**PC 18:1_20:2**

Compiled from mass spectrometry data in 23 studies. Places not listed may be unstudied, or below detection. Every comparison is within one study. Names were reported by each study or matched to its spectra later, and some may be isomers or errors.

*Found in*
- MIA PaCa-2 cells (Homo sapiens) — 3 studies
- blood plasma (Homo sapiens) — 2 studies
- A549 cells (Homo sapiens) — 2 studies
- PANC-1 cells (Homo sapiens) — 2 studies
- bone marrow-derived macrophages (Mus musculus) — 2 studies
- 1771 cells (Canis lupus familiaris) — 1 study
- 17CM98 cells (Canis lupus familiaris) — 1 study
- Abram cells (Canis lupus familiaris) — 1 study
- Angus cells (Canis lupus familiaris) — 1 study
- Bliley cells (Canis lupus familiaris) — 1 study
- C2 cells (Canis lupus familiaris) — 1 study
- CML10C2 cells (Canis lupus familiaris) — 1 study
- CML6M cells (Canis lupus familiaris) — 1 study
- CMT12 cells (Canis lupus familiaris) — 1 study
- CMT27 cells (Canis lupus familiaris) — 1 study
- CTAC cells (Canis lupus familiaris) — 1 study
- Cindy-HSA cells (Canis lupus familiaris) — 1 study
- D17 cells (Canis lupus familiaris) — 1 study
- DH82 cells (Canis lupus familiaris) — 1 study
- Den-HSA cells (Canis lupus familiaris) — 1 study
- Gracie cells (Canis lupus familiaris) — 1 study
- HMPOS cells (Canis lupus familiaris) — 1 study
- Jones cells (Canis lupus familiaris) — 1 study
- Kinsey cells (Canis lupus familiaris) — 1 study
- McKinley cells (Canis lupus familiaris) — 1 study
- Moresco cells (Canis lupus familiaris) — 1 study
- Nike cells (Canis lupus familiaris) — 1 study
- OS24 cells (Canis lupus familiaris) — 1 study
- OSA8 cells (Canis lupus familiaris) — 1 study
- PARKS cells (Canis lupus familiaris) — 1 study
- SB cells (Canis lupus familiaris) — 1 study
- STSA-1 cells (Canis lupus familiaris) — 1 study
- Tyler1 cells (Canis lupus familiaris) — 1 study
- Tyler2 cells (Canis lupus familiaris) — 1 study
- Yamane cells (Canis lupus familiaris) — 1 study
- HEK293 cells (Homo sapiens) — 1 study
- iPSC-derived cardiomyocytes (Homo sapiens) — 1 study
- tongue (Homo sapiens) — 1 study
- dedifferentiated liposarcoma cells (Homo sapiens) — 1 study
- blood serum (Homo sapiens) — 1 study
- A375 cells (Homo sapiens) — 1 study
- A549 cells (Homo sapiens with Rickettsia parkeri) — 1 study
- MCF-7 cells (Homo sapiens) — 1 study
- T-47D cells (Homo sapiens) — 1 study
- Hep3B cells (Homo sapiens) — 1 study
- RCC4 cells (Homo sapiens) — 1 study
- brown adipose tissue (Mus musculus) — 1 study
- eye (Mus musculus) — 1 study
- testis (Mus musculus) — 1 study
- liver (Mus musculus) — 1 study
- embryonic fibroblasts (Mus musculus) — 1 study
- cultured cells (Mycoplasma mycoides) — 1 study
- white adipose tissue (Myotis lucifugus) — 1 study

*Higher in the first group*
- ranolazine vs no ranolazine, in vemurafenib-resistant cells, in human A375 melanoma cells: 1.7× (n=4)
- TLR4 ligand (48 h) vs untreated, in bone marrow-derived macrophages from male C57BL/6J mice: 1.6× (n=4)
- TLR2 ligand (48 h) vs no ligand, both preloaded with acetylated LDL, in bone marrow-derived macrophages from male C57BL/6J mice: 1.8× (n=4)
- TLR7 ligand (48 h) vs no ligand, both preloaded with acetylated LDL, in bone marrow-derived macrophages from male C57BL/6J mice: 2.2× (n=4)
- TLR9 ligand (48 h) vs no ligand, both preloaded with acetylated LDL, in bone marrow-derived macrophages from male C57BL/6J mice: 2.2× (n=4)
- LPS plus IFNγ vs untreated, in bone marrow-derived macrophages from mice: 1.8× (n=4)
- chronic 10% CCl4 vs olive oil control, in liver of adult male mice: 3.6× (n=6)
- acute 1% CCl4 vs olive oil control, in liver of adult male mice: 2× (n=6)
- acute 5% CCl4 vs olive oil control, in liver of adult male mice: 1.8× (n=6)
- Fads2 knockout vs wild type, in testis of 8-10 week old male C57BL/6J mice: 2.6× (n=3)
- oral squamous cell carcinoma vs healthy contralateral tongue tissue, in tongue epithelial tissue of oral cancer patients: 2.3× (n=10)

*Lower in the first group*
- TLR4 ligand plus interferon-gamma vs untreated, in IFNAR knockout cells, in bone marrow-derived macrophages from C57BL/6J mice, IFNAR knockout: 2.8× (n=4)
- Fads2 knockout vs wild type, in eye of 8-10 week old male C57BL/6J mice: 1.8× (n=3)
- giredestrant (14 days) vs DMSO, in human MCF-7 breast cancer cells: 1.8× (n=4)
- giredestrant (1 nM, 7 days) vs DMSO, in human MCF-7 breast cancer cells: 1.6× (n=4)
- giredestrant plus palbociclib (7 days) vs DMSO, in human T-47D breast cancer cells: 1.5× (n=4)